**Urea-extracted insoluble fraction of human NCI-H358 cells grown in decellularized rat lung scaffolds [1-246 of 2959]**

Perfusion-decellularized rat lungs were seeded with human NCI-H358 bronchioalveolar carcinoma cells and cultured under perfusion for a week, with DMSO vehicle on the final day. Tissue was first extracted with CHAPS in high salt to remove soluble cellular proteins. The remaining material was then solubilized in urea as the matrix-enriched fraction. Proteins were identified against both human and rat databases, because the scaffold is rat matrix.

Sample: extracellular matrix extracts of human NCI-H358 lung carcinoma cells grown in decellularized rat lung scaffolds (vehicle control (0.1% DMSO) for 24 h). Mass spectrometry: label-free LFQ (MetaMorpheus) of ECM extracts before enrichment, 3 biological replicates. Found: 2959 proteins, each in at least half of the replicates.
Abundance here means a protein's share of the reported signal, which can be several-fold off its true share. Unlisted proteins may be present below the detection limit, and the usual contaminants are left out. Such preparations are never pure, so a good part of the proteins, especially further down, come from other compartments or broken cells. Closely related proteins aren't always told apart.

rank	gene	matched species	amount (%)	usual location
1	PLEC	Homo sapiens	2.9	cytoplasm and cytoskeleton
2	COL6A3	Homo sapiens	1.1	secreted and extracellular space
3	FLNA	Homo sapiens	0.99	cytoplasm and cell cortex
4	FLNB	Homo sapiens	0.86	cytoplasm and cell cortex
5	FASN	Homo sapiens	0.79	cytoplasm and melanosome
6	EPPK1	Homo sapiens	0.71	cytoplasm and cytoskeleton
7	KRT19	Homo sapiens	0.67	
8	HSPG2	Homo sapiens	0.63	secreted and extracellular space
9	KRT18	Homo sapiens	0.57	nucleus and cytoplasm
10	NID1	Homo sapiens	0.53	secreted and extracellular space
11	ANXA1	Homo sapiens	0.52	nucleus and cytoplasm
12	PDIA3	Homo sapiens	0.52	endoplasmic reticulum and melanosome
13	TNC	Homo sapiens	0.51	secreted and extracellular space
14	KRT7	Homo sapiens	0.49	cytoplasm
15	YWHAZ	Homo sapiens	0.46	cytoplasm and melanosome
16	KRT8	Homo sapiens	0.46	cytoplasm and nucleus
17	ATP5F1A	Homo sapiens	0.45	mitochondrion and cell membrane
18	AGRN	Homo sapiens	0.44	secreted and extracellular space
19	HNRNPK	Homo sapiens	0.43	cytoplasm and nucleus
20	Dcn	Rattus norvegicus	0.42	secreted and extracellular space
21	SPTAN1	Homo sapiens	0.42	cytoplasm and cytoskeleton
22	IQGAP1	Homo sapiens	0.4	cell membrane and nucleus
23	CLTC	Homo sapiens	0.39	cytoplasmic vesicle membrane and membrane
24	SPTBN1	Homo sapiens	0.38	cytoplasm and cytoskeleton
25	PHB2	Homo sapiens	0.38	mitochondrion and cytoplasm
26	ASPH	Homo sapiens	0.38	endoplasmic reticulum and sarcoplasmic reticulum membrane
27	COL6A1	Homo sapiens	0.37	secreted and extracellular space
28	AHNAK	Homo sapiens	0.37	nucleus
29	Lamb2	Rattus norvegicus	0.36	secreted and extracellular space
30	ACTN4	Homo sapiens	0.36	nucleus and cytoplasm
31	LAMB3	Homo sapiens	0.36	secreted and extracellular space
32	DSP	Homo sapiens	0.35	cell junction and desmosome
33	MYH9	Homo sapiens	0.34	cytoplasm and cytoskeleton
34	EEF2	Homo sapiens	0.34	cytoplasm and nucleus
35	LAMA3	Homo sapiens	0.32	secreted and extracellular space
36	CCT2	Homo sapiens	0.32	cytoplasm
37	THBS1	Homo sapiens	0.31	secreted and cell surface
38	LAMC2	Homo sapiens	0.31	secreted and extracellular space
39	RPS18	Homo sapiens	0.31	cytoplasm
40	LMNB2	Homo sapiens	0.3	nucleus
41	VCL	Homo sapiens	0.3	cell membrane and cell junction
42	HSPA8	Homo sapiens	0.3	cytoplasm and melanosome
43	CCT8	Homo sapiens	0.29	cytoplasm and cytoskeleton
44	EEF1G	Homo sapiens	0.29	
45	ANXA5	Homo sapiens	0.29	
46	XRCC6	Homo sapiens	0.28	nucleus and chromosome
47	HSPA9	Homo sapiens	0.28	mitochondrion and nucleus
48	CCT6A	Homo sapiens	0.27	cytoplasm
49	ITGB4	Homo sapiens	0.27	cell membrane and cell junction
50	COL6A2	Homo sapiens	0.27	secreted and extracellular space
51	SLC3A2	Homo sapiens	0.27	apical cell membrane and cell membrane
52	EEF1A1	Homo sapiens	0.27	cytoplasm and nucleus
53	CKAP4	Homo sapiens	0.27	endoplasmic reticulum and cell membrane
54	CANX	Homo sapiens	0.27	endoplasmic reticulum and mitochondrion
55	AHSA1	Homo sapiens	0.26	cytoplasm and cytosol
56	TLN1	Homo sapiens	0.26	cell projection and ruffle membrane
57	RPN1	Homo sapiens	0.25	endoplasmic reticulum and melanosome
58	EIF4G1	Homo sapiens	0.25	cytoplasm and nucleus
59	H4c2	Rattus norvegicus	0.25	nucleus and chromosome
60	GANAB	Homo sapiens	0.24	endoplasmic reticulum and Golgi
61	PRKDC	Homo sapiens	0.24	nucleus and nucleolus
62	CCT7	Homo sapiens	0.24	cytoplasm
63	NONO	Homo sapiens	0.23	nucleus and nucleolus
64	TGM2	Homo sapiens	0.23	cytoplasm and cytosol
65	NCL	Homo sapiens	0.23	nucleus and nucleolus
66	Cyp1a2	Rattus norvegicus	0.22	endoplasmic reticulum and microsome membrane
67	POSTN	Homo sapiens	0.22	Golgi and secreted
68	TFRC	Homo sapiens	0.22	cell membrane and melanosome
69	MATR3	Homo sapiens	0.22	nucleus
70	LAMC1	Homo sapiens	0.22	secreted and extracellular space
71	SERPINH1	Homo sapiens	0.22	endoplasmic reticulum
72	SUPT16H	Homo sapiens	0.22	nucleus and chromosome
73	G6PD	Homo sapiens	0.22	cytoplasm and cytosol
74	RPN2	Homo sapiens	0.22	endoplasmic reticulum
75	RUVBL2	Homo sapiens	0.21	nucleus and nucleoplasm
76	PABPC1	Homo sapiens	0.21	cytoplasm and stress granule
77	HDLBP	Homo sapiens	0.2	cytoplasm and nucleus
78	TGFBI	Homo sapiens	0.2	secreted and extracellular space
79	RPS3	Homo sapiens	0.2	cytoplasm and nucleus
80	DHX9	Homo sapiens	0.2	nucleus and nucleoplasm
81	UBA1	Homo sapiens	0.2	cytoplasm and mitochondrion
82	ATP2A2	Homo sapiens	0.2	endoplasmic reticulum and sarcoplasmic reticulum membrane
83	PHB1	Homo sapiens	0.2	mitochondrion and nucleus
84	PDCD6IP	Homo sapiens	0.19	cytoplasm and cytosol
85	XRCC5	Homo sapiens	0.19	nucleus and nucleolus
86	TRIM28	Homo sapiens	0.19	nucleus
87	LGALS1	Homo sapiens	0.19	secreted and extracellular space
88	PDIA6	Homo sapiens	0.19	endoplasmic reticulum and cell membrane
89	BCAP31	Homo sapiens	0.18	endoplasmic reticulum
90	CTNNA1	Homo sapiens	0.18	cytoplasm and cytoskeleton
91	RPS11	Homo sapiens	0.18	cytoplasm and nucleus
92	KPNB1	Homo sapiens	0.18	cytoplasm and nucleus
93	Vcp	Rattus norvegicus	0.18	cytoplasm and cytosol
94	VIM	Homo sapiens	0.18	cytoplasm and cytoskeleton
95	HNRNPA2B1	Homo sapiens	0.18	nucleus and nucleoplasm
96	TUBB	Homo sapiens	0.17	cytoplasm and cytoskeleton
97	CACYBP	Homo sapiens	0.17	nucleus and cytoplasm
98	CCT5	Homo sapiens	0.17	cytoplasm and cytoskeleton
99	Actg1	Rattus norvegicus	0.17	cytoplasm and cytoskeleton
100	Tmed9	Rattus norvegicus	0.16	endoplasmic reticulum and Golgi
101	P4HB	Homo sapiens	0.16	endoplasmic reticulum and melanosome
102	HNRNPA1	Homo sapiens	0.16	nucleus and cytoplasm
103	RPS3A	Homo sapiens	0.16	cytoplasm and nucleus
104	PGRMC1	Homo sapiens	0.16	microsome membrane and smooth endoplasmic reticulum membrane
105	FBL	Homo sapiens	0.16	nucleus and nucleolus
106	Ruvbl1	Rattus norvegicus	0.16	nucleus and nucleoplasm
107	EIF3A	Homo sapiens	0.16	cytoplasm
108	DDX5	Homo sapiens	0.16	nucleus and nucleolus
109	SEC22B	Homo sapiens	0.15	endoplasmic reticulum and Golgi
110	SLC25A24	Homo sapiens	0.15	mitochondrion
111	PGRMC2	Homo sapiens	0.15	membrane and nucleus
112	COPA	Homo sapiens	0.15	cytoplasm and Golgi
113	CCAR2	Homo sapiens	0.15	nucleus and cytoplasm
114	HSD17B4	Homo sapiens	0.15	peroxisome
115	SLC7A5	Homo sapiens	0.15	apical cell membrane and cell membrane
116	HYOU1	Homo sapiens	0.15	endoplasmic reticulum
117	PPL	Homo sapiens	0.15	cell junction and desmosome
118	RALY	Homo sapiens	0.15	nucleus
119	PDIA4	Homo sapiens	0.15	endoplasmic reticulum and melanosome
120	LMNA	Homo sapiens	0.14	nucleus and nucleoplasm
121	HLA-A	Homo sapiens	0.14	cell membrane and endoplasmic reticulum
122	GCN1	Homo sapiens	0.14	cytoplasm
123	ILF2	Homo sapiens	0.14	nucleus and nucleolus
124	CTNND1	Homo sapiens	0.14	cell junction and adherens junction
125	PGK1	Homo sapiens	0.14	cytoplasm and cytosol
126	SFXN1	Homo sapiens	0.14	mitochondrion
127	ITGA6	Homo sapiens	0.14	cell membrane
128	ANXA2	Homo sapiens	0.14	secreted and extracellular space
129	VARS1	Homo sapiens	0.14	
130	LRPPRC	Homo sapiens	0.14	mitochondrion and nucleus
131	PARP1	Homo sapiens	0.14	chromosome and nucleus
132	IMMT	Homo sapiens	0.14	mitochondrion
133	EIF4A3	Homo sapiens	0.13	nucleus and cytoplasm
134	NQO1	Homo sapiens	0.13	cytoplasm and cytosol
135	LGALS3BP	Homo sapiens	0.13	secreted and extracellular space
136	LMNB1	Homo sapiens	0.13	nucleus
137	Dpp4	Rattus norvegicus	0.13	secreted and cell membrane
138	EHD4	Homo sapiens	0.13	early endosome membrane and recycling endosome membrane
139	HSPB1	Homo sapiens	0.13	cytoplasm and nucleus
140	RPS4X	Homo sapiens	0.13	cytoplasm and nucleus
141	PKM	Homo sapiens	0.13	cytoplasm and nucleus
142	EPRS1	Homo sapiens	0.13	cytoplasm and cytosol
143	RPL28	Homo sapiens	0.13	cytoplasm
144	HNRNPL	Homo sapiens	0.12	nucleus and nucleoplasm
145	NES	Homo sapiens	0.12	
146	GPD2	Homo sapiens	0.12	mitochondrion
147	LAMA5	Homo sapiens	0.12	secreted and extracellular space
148	Mccc2	Rattus norvegicus	0.12	mitochondrion
149	DHRS2	Homo sapiens	0.12	mitochondrion and nucleus
150	KPNA2	Homo sapiens	0.12	cytoplasm and nucleus
151	TOP1	Homo sapiens	0.12	nucleus and nucleolus
152	CLIC1	Homo sapiens	0.12	nucleus and cytoplasm
153	EIF4A1	Homo sapiens	0.12	cytoplasm and perinuclear region
154	KTN1	Homo sapiens	0.12	endoplasmic reticulum
155	COL12A1	Homo sapiens	0.12	secreted and extracellular space
156	Tgm2	Rattus norvegicus	0.12	cytoplasm and cytosol
157	RAN	Homo sapiens	0.12	nucleus and cytoplasm
158	RPLP0	Homo sapiens	0.12	nucleus and cytoplasm
159	HNRNPH3	Homo sapiens	0.12	nucleus
160	MYOF	Homo sapiens	0.12	cell membrane and nucleus
161	PTBP1	Homo sapiens	0.11	nucleus
162	PHGDH	Homo sapiens	0.11	
163	EIF2S1	Homo sapiens	0.11	cytoplasm and stress granule
164	SMC1A	Homo sapiens	0.11	nucleus and chromosome
165	Bzw1	Rattus norvegicus	0.11	
166	EHD1	Homo sapiens	0.11	recycling endosome membrane and early endosome membrane
167	RPL7	Homo sapiens	0.11	cytoplasm
168	RPS2	Homo sapiens	0.11	cytoplasm and nucleus
169	POR	Homo sapiens	0.11	endoplasmic reticulum
170	FKBP4	Homo sapiens	0.11	cytoplasm and cytosol
171	RPL4	Homo sapiens	0.11	cytoplasm
172	ACLY	Homo sapiens	0.11	cytoplasm and cytosol
173	HSP90B1	Homo sapiens	0.11	endoplasmic reticulum and sarcoplasmic reticulum lumen
174	RPS7	Homo sapiens	0.11	cytoplasm and cytoskeleton
175	COX5A	Homo sapiens	0.11	mitochondrion
176	PUF60	Homo sapiens	0.1	nucleus
177	ANXA7	Homo sapiens	0.1	
178	COPB2	Homo sapiens	0.1	cytoplasm and cytosol
179	PKP3	Homo sapiens	0.1	nucleus and cell junction
180	MAPRE1	Homo sapiens	0.1	cytoplasm and cytoskeleton
181	INF2	Homo sapiens	0.1	cytoplasm and perinuclear region
182	EIF2S3	Homo sapiens	0.1	cytoplasm and cytosol
183	NIBAN2	Homo sapiens	0.1	cytoplasm and cytosol
184	ATP5PO	Homo sapiens	0.1	mitochondrion
185	Psmd11	Rattus norvegicus	0.1	nucleus and cytoplasm
186	RPL7A	Homo sapiens	0.1	cytoplasm
187	AFG3L2	Homo sapiens	0.099	mitochondrion
188	NT5E	Homo sapiens	0.099	cell membrane
189	NOP56	Homo sapiens	0.099	nucleus and nucleolus
190	DIABLO	Homo sapiens	0.098	mitochondrion and cytoplasm
191	EFTUD2	Homo sapiens	0.098	nucleus
192	CTNNB1	Homo sapiens	0.098	cytoplasm and nucleus
193	EVPL	Homo sapiens	0.097	cell junction and desmosome
194	SF3B3	Homo sapiens	0.097	nucleus
195	RPS8	Homo sapiens	0.097	cytoplasm and membrane
196	KARS1	Homo sapiens	0.097	cytoplasm and cytosol
197	RPL11	Homo sapiens	0.097	nucleus and nucleolus
198	USO1	Homo sapiens	0.097	cytoplasm and cytosol
199	HADHA	Homo sapiens	0.097	mitochondrion
200	SFPQ	Homo sapiens	0.097	nucleus and cytoplasm
201	ATAD3A	Homo sapiens	0.096	mitochondrion
202	OLA1	Homo sapiens	0.095	cytoplasm and nucleus
203	SLC25A5	Homo sapiens	0.095	mitochondrion and membrane
204	ACTC1	Homo sapiens	0.095	cytoplasm and cytoskeleton
205	NUDC	Homo sapiens	0.095	cytoplasm and cytoskeleton
206	ITGA3	Homo sapiens	0.095	cell membrane and cell projection
207	MCM7	Homo sapiens	0.094	nucleus and chromosome
208	PPP2R1A	Homo sapiens	0.094	cytoplasm and nucleus
209	SF3A1	Homo sapiens	0.094	nucleus
210	RPS16	Homo sapiens	0.093	cytoplasm and nucleus
211	ARCN1	Homo sapiens	0.093	cytoplasm and Golgi
212	GTF2I	Homo sapiens	0.093	cytoplasm and nucleus
213	NUMA1	Homo sapiens	0.092	nucleus and nucleoplasm
214	PABPC4	Homo sapiens	0.091	cytoplasm
215	PRPF8	Homo sapiens	0.091	nucleus
216	DARS1	Homo sapiens	0.091	cytoplasm and cytosol
217	ARHGDIA	Homo sapiens	0.091	cytoplasm
218	JUP	Homo sapiens	0.091	cell junction and adherens junction
219	DNM2	Homo sapiens	0.09	cytoplasm and cytoskeleton
220	ALDH3A2	Homo sapiens	0.09	microsome membrane and endoplasmic reticulum
221	EZR	Homo sapiens	0.09	apical cell membrane and cell projection
222	HSP90B2P	Homo sapiens	0.09	
223	HNRNPUL2	Homo sapiens	0.09	nucleus
224	HSPA5	Homo sapiens	0.089	endoplasmic reticulum and melanosome
225	EMILIN1	Homo sapiens	0.089	secreted and extracellular space
226	SSB	Homo sapiens	0.089	nucleus
227	COPG1	Homo sapiens	0.089	cytoplasm and Golgi
228	RPL13A	Homo sapiens	0.089	cytoplasm
229	PSMD5	Homo sapiens	0.089	
230	GAPDH	Homo sapiens	0.089	cytoplasm and cytosol
231	AK2	Homo sapiens	0.089	mitochondrion
232	CRABP2	Homo sapiens	0.088	cytoplasm and endoplasmic reticulum
233	CHCHD3	Homo sapiens	0.088	mitochondrion and cytoplasm
234	ILF3	Homo sapiens	0.088	nucleus and nucleolus
235	IARS1	Homo sapiens	0.088	cytoplasm and cytosol
236	HSPA1A	Homo sapiens	0.088	cytoplasm and nucleus
237	DDX12P	Homo sapiens	0.087	nucleus
238	ENO1	Homo sapiens	0.087	cytoplasm and cell membrane
239	APMAP	Homo sapiens	0.087	membrane
240	NNT	Homo sapiens	0.087	mitochondrion
241	DYNC1H1	Homo sapiens	0.086	cytoplasm and cytoskeleton
242	EIF3L	Homo sapiens	0.086	cytoplasm
243	RPL3	Homo sapiens	0.086	nucleus and nucleolus
244	ITGA2	Homo sapiens	0.085	membrane
245	S100A6	Homo sapiens	0.085	nucleus and cytoplasm
246	LMAN1	Homo sapiens	0.085	endoplasmic reticulum and Golgi

Cytoskeletal and junctional proteins of the carcinoma cells lead the list: plectin, filamins, epiplakin and keratins 7, 8, 18 and 19. Basement-membrane and matrix components (collagen VI, perlecan, nidogen-1, laminins, tenascin, agrin) appear alongside them, so this is a crude insoluble fraction rather than pure matrix. Rat decorin and laminin beta-2 come from the scaffold. Assigning highly conserved proteins to one species is uncertain.